== Plasmodium falciparum PF3D7_1428200, Major facilitator superfamily domain-containing protein, putative [Q8ILI3] ==

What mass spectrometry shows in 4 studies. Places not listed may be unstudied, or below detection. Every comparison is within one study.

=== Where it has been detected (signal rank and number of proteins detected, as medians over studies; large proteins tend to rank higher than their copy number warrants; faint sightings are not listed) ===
• cultured cells [rank 2600 of 3800 (2 studies, 2300 to 2800)]
• asexual blood stage (Plasmodium falciparum with Homo sapiens) [rank 4000 of 5900 (1 study)]

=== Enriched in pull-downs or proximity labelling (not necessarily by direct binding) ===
• rapalog-induced miniTurbo recruitment to PfVAP vs no rapalog [streptavidin pull-downs from Plasmodium falciparum 3D7 blood-stage parasites expressing 2xFKBP-PfVAP and FRB-miniTurbo]: 3.7x (n=3)